FKBP8 Peptidylprolyl isomerase in Gallus gallus

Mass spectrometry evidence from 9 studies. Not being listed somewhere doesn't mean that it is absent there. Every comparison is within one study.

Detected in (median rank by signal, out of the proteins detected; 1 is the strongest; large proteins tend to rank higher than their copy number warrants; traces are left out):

midbrain | #1200 of 5800 (1 study)
liver | #900 of 3300 (2 studies, 560 to 1200)
DT40 cells | #1600 of 5100 (2 studies, 1600 to 1700)
chondrogenic micromass culture | #1900 of 5900 (1 study)
brain | #2300 of 6300 (1 study)
bursa of Fabricius (Gallus gallus with Reticuloendotheliosis virus) | #2300 of 5600 (1 study)

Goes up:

day 15 vs day 1 of chondrogenic culture [chondrogenic micromass cultures from chicken embryonic limb bud chondroprogenitor cells]: 1.9× (n=3)

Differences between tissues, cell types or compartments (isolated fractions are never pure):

migrasomes (collagen) vs cell body [Gallus gallus embryo cells]: 2× lower (n=3)
migrasomes (trypsin) vs cell body [Gallus gallus embryo cells]: 1.9× lower (n=2)